# At1g10140 (At1g10140), Arabidopsis thaliana

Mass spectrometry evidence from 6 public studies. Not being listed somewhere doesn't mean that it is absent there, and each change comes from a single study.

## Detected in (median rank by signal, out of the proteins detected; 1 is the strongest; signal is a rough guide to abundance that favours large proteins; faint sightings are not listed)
  whole plant — rank 6300 of 10000 (1 study)

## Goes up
  10 mM KNO3 vs 1 mM KNO3, in Col-0 wild type, in roots of 11-day-old Arabidopsis thaliana seedlings: 1.7x (n=4)
  10 mM KNO3 vs 1 mM KNO3, in anac mutant, in roots of 11-day-old Arabidopsis thaliana seedlings: 1.7x (n=3)
  carbon starvation vs control with carbon, in Arabidopsis thaliana Col-0 plants: 3.5x (n=4)
  carbon starvation vs control with carbon, in atg5 knockout, in Arabidopsis thaliana plants: quantified only in atg5 carbon starvation (n=4)

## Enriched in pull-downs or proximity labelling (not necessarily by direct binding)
  TurboID-YFP-LTI6b pull-down vs no-bait background control, in Col-0, in streptavidin pull-downs from 5-day-old Arabidopsis thaliana whole seedlings: quantified only in Col-0 LTI6b bait (n=3)
  TurboID-YFP-LTI6b pull-down vs no-bait background control, in cesa3je5, in streptavidin pull-downs from 5-day-old Arabidopsis thaliana whole seedlings: quantified only in je5 LTI6b bait (n=3)
  TurboID-YFP-LTI6b pull-down vs untagged Col-0 background, in streptavidin pull-downs from biotin-treated Col-0 seedlings expressing TurboID-YFP-LTI6b vs streptavidin pull-downs from biotin-treated Col-0 seedlings without TurboID construct: quantified only in LTI6b in Col-0 (n=3)
  TurboID-YFP-LTI6b pull-down vs untagged rhm1-1 background, in streptavidin pull-downs from biotin-treated rhm1-1 mutant seedlings expressing TurboID-YFP-LTI6b vs streptavidin pull-downs from biotin-treated rhm1-1 mutant seedlings without TurboID construct: quantified only in LTI6b in rhm1-1 (n=3)
  TurboID-YFP-REM1.2 vs Col-0 without TurboID, both in control medium, in streptavidin pull-downs of biotinylated proteins from five-day-old Arabidopsis thaliana seedlings: quantified only in REM1.2 control (n=3)
  TurboID-YFP-REM1.2 vs Col-0 without TurboID, both in 0.5 M sorbitol for 15 min, in streptavidin pull-downs of biotinylated proteins from five-day-old Arabidopsis thaliana seedlings: quantified only in REM1.2 sorbitol (n=3)
  TurboID-ROP6 pull-down vs TurboID-YFP alone, both mock-treated, in streptavidin pull-downs from 7-day-old Arabidopsis thaliana seedlings expressing TurboID-Venus-ROP6 vs streptavidin pull-downs from 7-day-old Arabidopsis thaliana seedlings expressing TurboID-YFP: 8.6x (n=3)
  TurboID-ROP6 pull-down vs TurboID-YFP alone, both IAA-treated, in streptavidin pull-downs from 7-day-old Arabidopsis thaliana seedlings expressing TurboID-Venus-ROP6 vs streptavidin pull-downs from 7-day-old Arabidopsis thaliana seedlings expressing TurboID-YFP: 2.4x (n=3)
  NRL5-miniTurbo pull-down vs promoter-only YFP-miniTurbo, both on control plates, in miniTurbo proximity-labelling pull-downs from Arabidopsis thaliana seedlings: 11x (n=6)
  NRL5-miniTurbo pull-down vs promoter-only YFP-miniTurbo, both under low water potential, in miniTurbo proximity-labelling pull-downs from Arabidopsis thaliana seedlings: 9.2x (n=4)
  NRL5 P335L-miniTurbo pull-down vs promoter-only YFP-miniTurbo, both on control plates, in miniTurbo proximity-labelling pull-downs from Arabidopsis thaliana seedlings: 6.9x (n=6)